== galM – Aldose 1-epimerase in Escherichia coli [P0A9C3] ==

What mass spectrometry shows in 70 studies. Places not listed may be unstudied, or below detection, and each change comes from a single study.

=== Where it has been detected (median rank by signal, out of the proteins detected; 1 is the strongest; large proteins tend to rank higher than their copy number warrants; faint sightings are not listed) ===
  cultured cells — no. 530 of 1700 (59 studies, middle half 400 to 600)
  cultured cells (Escherichia coli with Escherichia virus T7) — no. 780 of 2700 (1 study)
  cultured cells (Escherichia coli with Escherichia phage hildybeyeler) — no. 730 of 2400 (1 study)
  cultured cells (Escherichia coli with Eggerthella lenta) — no. 620 of 1300 (1 study)
  adhered cells — no. 560 of 1000 (1 study)
  biofilm — no. 860 of 2100 (2 studies, 580 to 1100)

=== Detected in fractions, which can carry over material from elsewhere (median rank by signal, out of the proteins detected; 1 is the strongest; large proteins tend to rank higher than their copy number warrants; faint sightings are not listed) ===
  culture medium (Escherichia phage lambda with Escherichia coli) — no. 180 of 1500 (1 study)
  cultured cells, insoluble fraction — no. 99 of 440 (1 study)
  cultured cells, soluble fraction — no. 420 of 2100 (1 study)

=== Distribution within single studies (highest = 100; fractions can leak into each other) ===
  fractions of cultured cells: Tris-soluble fraction 100

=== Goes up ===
  Escherichia coli W3110 Δrha cells carrying a rhamnose-inducible expression vector, grown in LB | periplasmic hGH production (Hbp signal peptide) vs empty vector | quantified only in Hbp-hGH (n=3)
  Escherichia coli W3110 Δrha cells carrying a rhamnose-inducible expression vector, grown in LB | periplasmic hGH production (PhoA signal peptide) vs empty vector | quantified only in PhoA-hGH (n=3)
  human SNU-C5 colorectal cancer cells | EPEC-0 infection (2 h) vs uninfected | 4.4x (n=2)
  human SNU-C5 colorectal cancer cells | EPEC-1 infection (2 h) vs uninfected | 20x (n=2)
  human SNU-C5 colorectal cancer cells | EPEC-2 infection (2 h) vs uninfected | 14x (n=2)
  human SNU-C5 colorectal cancer cells | EPEC-1 TirAA infection (2 h) vs uninfected | 24x (n=2)

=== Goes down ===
  Escherichia coli MG1655 cells grown in LB | dnaKJ deletion vs wild type | 1.5x (n=2)
  Escherichia coli BW25113 total proteome | combined ettA, uup, yheS and ybiT deletion vs wild type | 3.7x (n=2)
  Escherichia coli K-12 cells growing in LB | 90 min outgrowth vs stationary phase (0 min) | 1.5x (n=2)
  OOPS interphase (protein-RNA adducts) from UV-cross-linked Escherichia coli K-12 DH5α cells grown in M9LB medium | early stationary phase vs exponential phase | 1.5x (n=3)
  Escherichia coli ATCC 25922 grown to early stationary phase in Mueller-Hinton broth | nitroxoline-resistant mutant M10 vs wild type | 1.9x (n=4)
  Escherichia coli K-12 MG1655 cultures | 5x rnpA49 amplification vs rnpA49 parent, both at 40 C | 1.8x (n=2)

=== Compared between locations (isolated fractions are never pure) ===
  Escherichia coli K-12 MG1655 cells grown in LB to early stationary phase | Tris/Triton X-100-soluble fraction vs Tris-soluble fraction | quantified only in Tris-soluble (n=3)